A0A147BTT7, Putative very long-chain specific acyl-coa dehydrogenase mitochondrial-like protein, Ixodes ricinus

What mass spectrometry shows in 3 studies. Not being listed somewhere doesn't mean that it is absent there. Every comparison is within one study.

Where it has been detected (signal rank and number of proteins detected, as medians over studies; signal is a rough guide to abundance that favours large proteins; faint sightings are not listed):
midgut | rank 200 of 820 (3 studies, 150 to 440)

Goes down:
midgut of Ixodes ricinus nymphs; fully fed vs unfed: 2.8x (n=3)
midgut of adult female Ixodes ricinus ticks; 3 days of feeding vs unfed: 3.3x (n=3)
midgut of adult female Ixodes ricinus ticks; 11 days after detachment vs unfed: quantified only in Unfed (n=3)